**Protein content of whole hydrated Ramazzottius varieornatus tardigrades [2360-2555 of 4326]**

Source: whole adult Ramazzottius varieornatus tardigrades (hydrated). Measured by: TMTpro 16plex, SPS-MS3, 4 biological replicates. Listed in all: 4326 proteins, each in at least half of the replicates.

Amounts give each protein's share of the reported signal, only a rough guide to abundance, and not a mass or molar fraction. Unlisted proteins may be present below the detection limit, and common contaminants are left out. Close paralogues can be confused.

{"Rank": 2360, "Gene name": "RvY_07043-1", "Description": "E2 ubiquitin-conjugating enzyme", "Amount (ppm)": 43}
{"Rank": 2361, "Gene name": "RvY_02613-1", "Description": "Peptidase metallopeptidase domain-containing protein", "Amount (ppm)": 43}
{"Rank": 2362, "Gene name": "RvY_10082-1", "Description": "HORMA domain-containing protein", "Amount (ppm)": 43}
{"Rank": 2363, "Gene name": "RvY_04373-1", "Description": "CUB domain-containing protein", "Amount (ppm)": 43}
{"Rank": 2364, "Gene name": "RvY_12196-1", "Description": "LRRCT domain-containing protein", "Amount (ppm)": 43}
{"Rank": 2365, "Gene name": "RvY_09542-1", "Description": "Activating signal cointegrator 1 complex subunit 3", "Amount (ppm)": 43}
{"Rank": 2366, "Gene name": "RvY_10523-1", "Description": "Oligopeptide transporter 1", "Amount (ppm)": 43}
{"Rank": 2367, "Gene name": "RvY_17048-1", "Description": "Uncharacterized protein", "Amount (ppm)": 43}
{"Rank": 2368, "Gene name": "RvY_04104-1", "Description": "ADP-ribosylation factor-like protein 6-interacting protein 1", "Amount (ppm)": 43}
{"Rank": 2369, "Gene name": "RvY_04240", "Description": "Alcohol dehydrogenase-like N-terminal domain-containing protein", "Amount (ppm)": 43}
{"Rank": 2370, "Gene name": "RvY_10020-1", "Description": "Rhodanese domain-containing protein", "Amount (ppm)": 43}
{"Rank": 2371, "Gene name": "RvY_17484-1", "Description": "MHD domain-containing protein", "Amount (ppm)": 43}
{"Rank": 2372, "Gene name": "RvY_05505-1", "Description": "Poly [ADP-ribose] polymerase", "Amount (ppm)": 43}
{"Rank": 2373, "Gene name": "RvY_10445-1", "Description": "BDBT FKBP like N-terminal domain-containing protein", "Amount (ppm)": 43}
{"Rank": 2374, "Gene name": "RvY_09893-1", "Description": "Nuclear pore complex protein Nup98-Nup96", "Amount (ppm)": 43}
{"Rank": 2375, "Gene name": "RvY_17415-1", "Description": "Translation initiation factor IF-2, mitochondrial", "Amount (ppm)": 42}
{"Rank": 2376, "Gene name": "RvY_11907-1", "Description": "DUF3105 domain-containing protein", "Amount (ppm)": 42}
{"Rank": 2377, "Gene name": "RvY_17906-1", "Description": "Uncharacterized protein", "Amount (ppm)": 42}
{"Rank": 2378, "Gene name": "RvY_06927-1", "Description": "Magnesium transporter protein 1", "Amount (ppm)": 42}
{"Rank": 2379, "Gene name": "RvY_03274-1", "Description": "Small ribosomal subunit protein mS26", "Amount (ppm)": 42}
{"Rank": 2380, "Gene name": "RvY_10099-1", "Description": "EIPR1-like beta-propeller domain-containing protein", "Amount (ppm)": 42}
{"Rank": 2381, "Gene name": "RvY_01427-1", "Description": "Chitin-binding type-2 domain-containing protein", "Amount (ppm)": 42}
{"Rank": 2382, "Gene name": "RvY_08670", "Description": "HSac2 domain-containing protein", "Amount (ppm)": 42}
{"Rank": 2383, "Gene name": "RvY_12019-1", "Description": "Epoxide hydrolase", "Amount (ppm)": 42}
{"Rank": 2384, "Gene name": "RvY_09590-1", "Description": "LIM zinc-binding domain-containing protein", "Amount (ppm)": 42}
{"Rank": 2385, "Gene name": "RvY_15950", "Description": "Protein argonaute-2", "Amount (ppm)": 42}
{"Rank": 2386, "Gene name": "RvY_05654", "Description": "RRM domain-containing protein", "Amount (ppm)": 42}
{"Rank": 2387, "Gene name": "RvY_09549-1", "Description": "ACB domain-containing protein", "Amount (ppm)": 42}
{"Rank": 2388, "Gene name": "RvY_04917-1", "Description": "STAS domain-containing protein", "Amount (ppm)": 42}
{"Rank": 2389, "Gene name": "RvY_12045-1", "Description": "BAG family molecular chaperone regulator 1", "Amount (ppm)": 42}
{"Rank": 2390, "Gene name": "RvY_08640-1", "Description": "Uncharacterized protein", "Amount (ppm)": 42}
{"Rank": 2391, "Gene name": "RvY_06359-1", "Description": "DHHA2 domain-containing protein", "Amount (ppm)": 42}
{"Rank": 2392, "Gene name": "RvY_04638-1", "Description": "Uncharacterized protein", "Amount (ppm)": 42}
{"Rank": 2393, "Gene name": "RvY_13655-1", "Description": "sphingomyelin phosphodiesterase", "Amount (ppm)": 42}
{"Rank": 2394, "Gene name": "RvY_12768-1", "Description": "Hydrophobin", "Amount (ppm)": 42}
{"Rank": 2395, "Gene name": "RvY_03754-1", "Description": "Superoxide dismutase", "Amount (ppm)": 42}
{"Rank": 2396, "Gene name": "RvY_11090-1", "Description": "UDP-glucose 6-dehydrogenase", "Amount (ppm)": 42}
{"Rank": 2397, "Gene name": "RvY_01156-1", "Description": "ATP synthase-coupling factor 6, mitochondrial", "Amount (ppm)": 42}
{"Rank": 2398, "Gene name": "RvY_16435", "Description": "Inositol-pentakisphosphate 2-kinase", "Amount (ppm)": 42}
{"Rank": 2399, "Gene name": "RvY_16055-1", "Description": "ABC-type glutathione-S-conjugate transporter", "Amount (ppm)": 42}
{"Rank": 2400, "Gene name": "RvY_04763-1", "Description": "H15 domain-containing protein", "Amount (ppm)": 42}
{"Rank": 2401, "Gene name": "RvY_06006-1", "Description": "protein-tyrosine-phosphatase", "Amount (ppm)": 42}
{"Rank": 2402, "Gene name": "RvY_01218-1", "Description": "Uncharacterized protein", "Amount (ppm)": 42}
{"Rank": 2403, "Gene name": "RvY_06177-1", "Description": "Ribose-phosphate pyrophosphokinase N-terminal domain-containing protein", "Amount (ppm)": 42}
{"Rank": 2404, "Gene name": "RvY_06610-1", "Description": "Citrate transport protein", "Amount (ppm)": 42}
{"Rank": 2405, "Gene name": "RvY_19109-1", "Description": "PNK FHA domain-containing protein", "Amount (ppm)": 42}
{"Rank": 2406, "Gene name": "RvY_03664-1", "Description": "SCP domain-containing protein", "Amount (ppm)": 42}
{"Rank": 2407, "Gene name": "RvY_15911-1", "Description": "Nucleolar GTP-binding protein 1", "Amount (ppm)": 41}
{"Rank": 2408, "Gene name": "RvY_11731-1", "Description": "phosphoinositide 5-phosphatase", "Amount (ppm)": 41}
{"Rank": 2409, "Gene name": "RvY_10356", "Description": "protein-histidine N-methyltransferase", "Amount (ppm)": 41}
{"Rank": 2410, "Gene name": "RvY_06449-1", "Description": "Peptidase C45 hydrolase domain-containing protein", "Amount (ppm)": 41}
{"Rank": 2411, "Gene name": "RvY_10237-1", "Description": "Large ribosomal subunit protein uL29m", "Amount (ppm)": 41}
{"Rank": 2412, "Gene name": "RvY_01458-1", "Description": "TBC1 domain family member 23", "Amount (ppm)": 41}
{"Rank": 2413, "Gene name": "RvY_18288-1", "Description": "Tudor-knot domain-containing protein", "Amount (ppm)": 41}
{"Rank": 2414, "Gene name": "RvY_04746-1", "Description": "protein-L-isoaspartate(D-aspartate) O-methyltransferase", "Amount (ppm)": 41}
{"Rank": 2415, "Gene name": "RvY_05161-1", "Description": "PPIase cyclophilin-type domain-containing protein", "Amount (ppm)": 41}
{"Rank": 2416, "Gene name": "RvY_18967-1", "Description": "Translocon-associated protein subunit alpha", "Amount (ppm)": 41}
{"Rank": 2417, "Gene name": "RvY_09434-1", "Description": "Vacuolar protein sorting-associated protein 11 homolog", "Amount (ppm)": 41}
{"Rank": 2418, "Gene name": "RvY_12510", "Description": "Alpha-methylacyl-CoA racemase", "Amount (ppm)": 41}
{"Rank": 2419, "Gene name": "RvY_00135-1", "Description": "CB1 cannabinoid receptor-interacting protein 1", "Amount (ppm)": 41}
{"Rank": 2420, "Gene name": "RvY_14535-1", "Description": "VWFC domain-containing protein", "Amount (ppm)": 41}
{"Rank": 2421, "Gene name": "RvY_16761-1", "Description": "Uncharacterized protein", "Amount (ppm)": 41}
{"Rank": 2422, "Gene name": "RvY_13861-1", "Description": "DDHD domain-containing protein", "Amount (ppm)": 41}
{"Rank": 2423, "Gene name": "RvY_14129-1", "Description": "AAA+ ATPase domain-containing protein", "Amount (ppm)": 41}
{"Rank": 2424, "Gene name": "RvY_18990", "Description": "Uncharacterized protein", "Amount (ppm)": 41}
{"Rank": 2425, "Gene name": "RvY_03082-1", "Description": "EGF-like domain-containing protein", "Amount (ppm)": 41}
{"Rank": 2426, "Gene name": "RvY_00098-1", "Description": "Uncharacterized protein", "Amount (ppm)": 41}
{"Rank": 2427, "Gene name": "RvY_07939-1", "Description": "Vacuolar protein sorting-associated protein 16 homolog", "Amount (ppm)": 41}
{"Rank": 2428, "Gene name": "RvY_07622-1", "Description": "BEACH domain-containing protein", "Amount (ppm)": 41}
{"Rank": 2429, "Gene name": "RvY_18638-1", "Description": "Rab proteins geranylgeranyltransferase component A", "Amount (ppm)": 41}
{"Rank": 2430, "Gene name": "RvY_15697-1", "Description": "Sphingomyelin phosphodiesterase 4", "Amount (ppm)": 41}
{"Rank": 2431, "Gene name": "RvY_12662-1", "Description": "Tyrosine--tRNA ligase", "Amount (ppm)": 41}
{"Rank": 2432, "Gene name": "RvY_05601-1", "Description": "Protein-lysine N-methyltransferase RvY_05601", "Amount (ppm)": 41}
{"Rank": 2433, "Gene name": "RvY_18137-1", "Description": "Uncharacterized protein", "Amount (ppm)": 41}
{"Rank": 2434, "Gene name": "RvY_13111-1", "Description": "dihydrofolate reductase", "Amount (ppm)": 41}
{"Rank": 2435, "Gene name": "RvY_17710-1", "Description": "Electron transfer flavoprotein-ubiquinone oxidoreductase", "Amount (ppm)": 40}
{"Rank": 2436, "Gene name": "RvY_06892-1", "Description": "Phospholipid/glycerol acyltransferase domain-containing protein", "Amount (ppm)": 40}
{"Rank": 2437, "Gene name": "RvY_15899", "Description": "HRDC domain-containing protein", "Amount (ppm)": 40}
{"Rank": 2438, "Gene name": "RvY_00338-1", "Description": "Uncharacterized protein", "Amount (ppm)": 40}
{"Rank": 2439, "Gene name": "RvY_14264-1", "Description": "ZP domain-containing protein", "Amount (ppm)": 40}
{"Rank": 2440, "Gene name": "RvY_15812-1", "Description": "Very-long-chain (3R)-3-hydroxyacyl-CoA dehydratase", "Amount (ppm)": 40}
{"Rank": 2441, "Gene name": "RvY_11524", "Description": "Septin-type G domain-containing protein", "Amount (ppm)": 40}
{"Rank": 2442, "Gene name": "RvY_10345-1", "Description": "Uncharacterized protein", "Amount (ppm)": 40}
{"Rank": 2443, "Gene name": "RvY_04825-1", "Description": "NEDD8-activating enzyme E1 catalytic subunit", "Amount (ppm)": 40}
{"Rank": 2444, "Gene name": "RvY_08695", "Description": "GRIP domain-containing protein", "Amount (ppm)": 40}
{"Rank": 2445, "Gene name": "RvY_15015-1", "Description": "Protein kinase domain-containing protein", "Amount (ppm)": 40}
{"Rank": 2446, "Gene name": "RvY_06396-1", "Description": "Ubiquilin", "Amount (ppm)": 40}
{"Rank": 2447, "Gene name": "RvY_02701-1", "Description": "F-box domain-containing protein", "Amount (ppm)": 40}
{"Rank": 2448, "Gene name": "RvY_05866-1", "Description": "Elongation factor G, mitochondrial", "Amount (ppm)": 40}
{"Rank": 2449, "Gene name": "RvY_13928-1", "Description": "Glutathione transferase", "Amount (ppm)": 40}
{"Rank": 2450, "Gene name": "RvY_15430-1", "Description": "OCIA domain-containing protein", "Amount (ppm)": 40}
{"Rank": 2451, "Gene name": "RvY_13405-1", "Description": "UBX domain-containing protein", "Amount (ppm)": 40}
{"Rank": 2452, "Gene name": "RvY_15593-1", "Description": "Large ribosomal subunit protein mL37", "Amount (ppm)": 40}
{"Rank": 2453, "Gene name": "RvY_10150-1", "Description": "Pre-mRNA-splicing factor SLU7", "Amount (ppm)": 40}
{"Rank": 2454, "Gene name": "RvY_03528-1", "Description": "Protein SEC13 homolog", "Amount (ppm)": 40}
{"Rank": 2455, "Gene name": "RvY_03805-1", "Description": "Uncharacterized protein", "Amount (ppm)": 40}
{"Rank": 2456, "Gene name": "RvY_07902-1", "Description": "Endoplasmic reticulum-Golgi intermediate compartment protein 3", "Amount (ppm)": 40}
{"Rank": 2457, "Gene name": "RvY_03203", "Description": "Receptor expression-enhancing protein", "Amount (ppm)": 40}
{"Rank": 2458, "Gene name": "RvY_14692", "Description": "Metallo-beta-lactamase domain-containing protein", "Amount (ppm)": 39}
{"Rank": 2459, "Gene name": "RvY_14889", "Description": "Uncharacterized protein", "Amount (ppm)": 39}
{"Rank": 2460, "Gene name": "RvY_08836-1", "Description": "EF-hand domain-containing protein", "Amount (ppm)": 39}
{"Rank": 2461, "Gene name": "RvY_11520-1", "Description": "Zinc finger protein-like 1 homolog", "Amount (ppm)": 39}
{"Rank": 2462, "Gene name": "RvY_08065-1", "Description": "Ammonium transporter AmtB-like domain-containing protein", "Amount (ppm)": 39}
{"Rank": 2463, "Gene name": "RvY_14348-1", "Description": "Serine/threonine-protein phosphatase", "Amount (ppm)": 39}
{"Rank": 2464, "Gene name": "RvY_08023-1", "Description": "FIT family protein", "Amount (ppm)": 39}
{"Rank": 2465, "Gene name": "RvY_03408-1", "Description": "Ribose-phosphate pyrophosphokinase 2", "Amount (ppm)": 39}
{"Rank": 2466, "Gene name": "RvY_17904-1", "Description": "VIT domain-containing protein", "Amount (ppm)": 39}
{"Rank": 2467, "Gene name": "RvY_08692-1", "Description": "Uncharacterized protein", "Amount (ppm)": 39}
{"Rank": 2468, "Gene name": "RvY_09523-1", "Description": "Mitochondrial import inner membrane translocase subunit TIM50", "Amount (ppm)": 39}
{"Rank": 2469, "Gene name": "RvY_14291-1", "Description": "PAT complex subunit CCDC47", "Amount (ppm)": 39}
{"Rank": 2470, "Gene name": "RvY_11081-1", "Description": "Polybromo-1", "Amount (ppm)": 39}
{"Rank": 2471, "Gene name": "RvY_14465-1", "Description": "18 kDa Sin3-associated polypeptide", "Amount (ppm)": 39}
{"Rank": 2472, "Gene name": "RvY_03471-1", "Description": "LanC-like protein 2", "Amount (ppm)": 39}
{"Rank": 2473, "Gene name": "RvY_18994-1", "Description": "ZP domain-containing protein", "Amount (ppm)": 39}
{"Rank": 2474, "Gene name": "RvY_16069-1", "Description": "BZIP domain-containing protein", "Amount (ppm)": 39}
{"Rank": 2475, "Gene name": "RvY_09741-1", "Description": "Kinesin-like protein Kif23 Arf6-interacting domain-containing protein", "Amount (ppm)": 39}
{"Rank": 2476, "Gene name": "RvY_01126-1", "Description": "Uncharacterized protein", "Amount (ppm)": 39}
{"Rank": 2477, "Gene name": "RvY_03365-1", "Description": "Uncharacterized protein", "Amount (ppm)": 39}
{"Rank": 2478, "Gene name": "RvY_04157-1", "Description": "Peptidase S1 domain-containing protein", "Amount (ppm)": 39}
{"Rank": 2479, "Gene name": "RvY_05811-1", "Description": "ATP synthase mitochondrial F1 complex assembly factor 2", "Amount (ppm)": 39}
{"Rank": 2480, "Gene name": "RvY_09796-1", "Description": "Protein NATD1", "Amount (ppm)": 39}
{"Rank": 2481, "Gene name": "RvY_16304-1", "Description": "ABC-type glutathione-S-conjugate transporter", "Amount (ppm)": 39}
{"Rank": 2482, "Gene name": "RvY_18283-1", "Description": "IST1 homolog", "Amount (ppm)": 39}
{"Rank": 2483, "Gene name": "RvY_03020-1", "Description": "Protein phosphatase 1 regulatory subunit 7", "Amount (ppm)": 38}
{"Rank": 2484, "Gene name": "RvY_08946-1", "Description": "NECAP PHear domain-containing protein", "Amount (ppm)": 38}
{"Rank": 2485, "Gene name": "RvY_16482-1", "Description": "TspO/MBR-related protein", "Amount (ppm)": 38}
{"Rank": 2486, "Gene name": "RvY_04600", "Description": "Solute carrier family 25 member 35", "Amount (ppm)": 38}
{"Rank": 2487, "Gene name": "RvY_01642-1", "Description": "Neurabin-1", "Amount (ppm)": 38}
{"Rank": 2488, "Gene name": "RvY_05378-1", "Description": "coproporphyrinogen oxidase", "Amount (ppm)": 38}
{"Rank": 2489, "Gene name": "RvY_13127-1", "Description": "Ubiquitin carboxyl-terminal hydrolase", "Amount (ppm)": 38}
{"Rank": 2490, "Gene name": "RvY_17530-1", "Description": "DNA helicase", "Amount (ppm)": 38}
{"Rank": 2491, "Gene name": "RvY_15490-1", "Description": "Alpha-amylase", "Amount (ppm)": 38}
{"Rank": 2492, "Gene name": "RvY_18537-1", "Description": "Calcium-transporting ATPase", "Amount (ppm)": 38}
{"Rank": 2493, "Gene name": "RvY_18306-1", "Description": "Ammonium transporter AmtB-like domain-containing protein", "Amount (ppm)": 38}
{"Rank": 2494, "Gene name": "RvY_14208-1", "Description": "NAC-A/B domain-containing protein", "Amount (ppm)": 38}
{"Rank": 2495, "Gene name": "RvY_08224-1", "Description": "Uncharacterized protein", "Amount (ppm)": 38}
{"Rank": 2496, "Gene name": "RvY_10596-1", "Description": "Uncharacterized protein", "Amount (ppm)": 38}
{"Rank": 2497, "Gene name": "RvY_07288-1", "Description": "Solute carrier organic anion transporter family member", "Amount (ppm)": 38}
{"Rank": 2498, "Gene name": "RvY_13844-1", "Description": "Multidrug resistance-associated protein 1", "Amount (ppm)": 38}
{"Rank": 2499, "Gene name": "RvY_14113", "Description": "MRE11A", "Amount (ppm)": 38}
{"Rank": 2500, "Gene name": "RvY_15018-1", "Description": "GST C-terminal domain-containing protein", "Amount (ppm)": 38}
{"Rank": 2501, "Gene name": "RvY_04185-1", "Description": "Chitin-binding type-2 domain-containing protein", "Amount (ppm)": 38}
{"Rank": 2502, "Gene name": "RvY_10646-1", "Description": "HMG box domain-containing protein", "Amount (ppm)": 38}
{"Rank": 2503, "Gene name": "RvY_08673-1", "Description": "Trafficking protein particle complex subunit 11 domain-containing protein", "Amount (ppm)": 38}
{"Rank": 2504, "Gene name": "RvY_04456-1", "Description": "Cytidine deaminase", "Amount (ppm)": 38}
{"Rank": 2505, "Gene name": "RvY_11568-1", "Description": "protein kinase C", "Amount (ppm)": 38}
{"Rank": 2506, "Gene name": "RvY_06970-1", "Description": "Synembryn-A", "Amount (ppm)": 38}
{"Rank": 2507, "Gene name": "RvY_07985-1", "Description": "LRRCT domain-containing protein", "Amount (ppm)": 38}
{"Rank": 2508, "Gene name": "RvY_17765-1", "Description": "Skp1-related protein", "Amount (ppm)": 38}
{"Rank": 2509, "Gene name": "RvY_00534-1", "Description": "Polypeptide N-acetylgalactosaminyltransferase", "Amount (ppm)": 37}
{"Rank": 2510, "Gene name": "RvY_07434", "Description": "Nas2 N-terminal domain-containing protein", "Amount (ppm)": 37}
{"Rank": 2511, "Gene name": "RvY_07290-1", "Description": "Chitin-binding type-2 domain-containing protein", "Amount (ppm)": 37}
{"Rank": 2512, "Gene name": "RvY_08126-1", "Description": "FYVE-type domain-containing protein", "Amount (ppm)": 37}
{"Rank": 2513, "Gene name": "RvY_17292-1", "Description": "Mitochondrial pyruvate carrier", "Amount (ppm)": 37}
{"Rank": 2514, "Gene name": "RvY_16784-1", "Description": "Ig-like domain-containing protein", "Amount (ppm)": 37}
{"Rank": 2515, "Gene name": "RvY_10375-1", "Description": "EF-hand domain-containing protein", "Amount (ppm)": 37}
{"Rank": 2516, "Gene name": "RvY_14447-1", "Description": "Uncharacterized protein", "Amount (ppm)": 37}
{"Rank": 2517, "Gene name": "RvY_09976-1", "Description": "Tubulin beta chain", "Amount (ppm)": 37}
{"Rank": 2518, "Gene name": "RvY_08888-1", "Description": "ApoD5", "Amount (ppm)": 37}
{"Rank": 2519, "Gene name": "RvY_18717-1", "Description": "RRM domain-containing protein", "Amount (ppm)": 37}
{"Rank": 2520, "Gene name": "RvY_13501-1", "Description": "Proteasome subunit beta", "Amount (ppm)": 37}
{"Rank": 2521, "Gene name": "RvY_09057-1", "Description": "Autophagy-related protein 2", "Amount (ppm)": 37}
{"Rank": 2522, "Gene name": "RvY_17832-1", "Description": "ER membrane protein complex subunit 7 beta-sandwich domain-containing protein", "Amount (ppm)": 37}
{"Rank": 2523, "Gene name": "RvY_16639-1", "Description": "Uncharacterized protein", "Amount (ppm)": 37}
{"Rank": 2524, "Gene name": "RvY_13497-1", "Description": "GOLD domain-containing protein", "Amount (ppm)": 37}
{"Rank": 2525, "Gene name": "RvY_09724-1", "Description": "C3H1-type domain-containing protein", "Amount (ppm)": 37}
{"Rank": 2526, "Gene name": "RvY_13112-1", "Description": "GRIP domain-containing protein", "Amount (ppm)": 37}
{"Rank": 2527, "Gene name": "RvY_03242-1", "Description": "NTF2 domain-containing protein", "Amount (ppm)": 37}
{"Rank": 2528, "Gene name": "RvY_12294-1", "Description": "ZP domain-containing protein", "Amount (ppm)": 37}
{"Rank": 2529, "Gene name": "RvY_09108-1", "Description": "Letm1 RBD domain-containing protein", "Amount (ppm)": 37}
{"Rank": 2530, "Gene name": "RvY_04732-1", "Description": "Uncharacterized protein", "Amount (ppm)": 36}
{"Rank": 2531, "Gene name": "RvY_05602-1", "Description": "Mothers against decapentaplegic homolog", "Amount (ppm)": 36}
{"Rank": 2532, "Gene name": "RvY_15867-1", "Description": "Vacuolar protein sorting-associated protein 53 homolog", "Amount (ppm)": 36}
{"Rank": 2533, "Gene name": "RvY_18037-1", "Description": "RBD domain-containing protein", "Amount (ppm)": 36}
{"Rank": 2534, "Gene name": "RvY_11972-1", "Description": "Ras-GAP domain-containing protein", "Amount (ppm)": 36}
{"Rank": 2535, "Gene name": "RvY_08984", "Description": "Chitin-binding type-2 domain-containing protein", "Amount (ppm)": 36}
{"Rank": 2536, "Gene name": "RvY_15967-1", "Description": "Pescadillo homolog", "Amount (ppm)": 36}
{"Rank": 2537, "Gene name": "RvY_00603-1", "Description": "Roadblock/LAMTOR2 domain-containing protein", "Amount (ppm)": 36}
{"Rank": 2538, "Gene name": "RvY_11891", "Description": "Deoxyhypusine synthase", "Amount (ppm)": 36}
{"Rank": 2539, "Gene name": "RvY_05451-1", "Description": "Uncharacterized protein", "Amount (ppm)": 36}
{"Rank": 2540, "Gene name": "RvY_01430-1", "Description": "PH domain-containing protein", "Amount (ppm)": 36}
{"Rank": 2541, "Gene name": "RvY_01359-1", "Description": "28S ribosomal protein S24, mitochondrial", "Amount (ppm)": 36}
{"Rank": 2542, "Gene name": "RvY_01553-1", "Description": "ZP domain-containing protein", "Amount (ppm)": 36}
{"Rank": 2543, "Gene name": "RvY_07244-1", "Description": "UDP-glucuronosyltransferase", "Amount (ppm)": 36}
{"Rank": 2544, "Gene name": "RvY_19261-1", "Description": "18 kDa Sin3-associated polypeptide", "Amount (ppm)": 36}
{"Rank": 2545, "Gene name": "RvY_06735-1", "Description": "SLC12A transporter C-terminal domain-containing protein", "Amount (ppm)": 36}
{"Rank": 2546, "Gene name": "RvY_09540-1", "Description": "EF-hand domain-containing protein", "Amount (ppm)": 36}
{"Rank": 2547, "Gene name": "RvY_11964-1", "Description": "Small nuclear ribonucleoprotein-associated protein", "Amount (ppm)": 36}
{"Rank": 2548, "Gene name": "RvY_13951-1", "Description": "Ribosome assembly factor mrt4", "Amount (ppm)": 36}
{"Rank": 2549, "Gene name": "RvY_05486-1", "Description": "SLIT-ROBO Rho GTPase-activating protein 1", "Amount (ppm)": 36}
{"Rank": 2550, "Gene name": "RvY_08018-1", "Description": "SH2 domain-containing protein", "Amount (ppm)": 36}
{"Rank": 2551, "Gene name": "RvY_14606-1", "Description": "folate gamma-glutamyl hydrolase", "Amount (ppm)": 36}
{"Rank": 2552, "Gene name": "RvY_15387-1", "Description": "Tetraspanin", "Amount (ppm)": 36}
{"Rank": 2553, "Gene name": "RvY_08103-1", "Description": "Cation efflux protein cytoplasmic domain-containing protein", "Amount (ppm)": 36}
{"Rank": 2554, "Gene name": "RvY_15353-1", "Description": "Kinesin-like protein", "Amount (ppm)": 36}
{"Rank": 2555, "Gene name": "RvY_00902-1", "Description": "Peptidase S1 domain-containing protein", "Amount (ppm)": 36}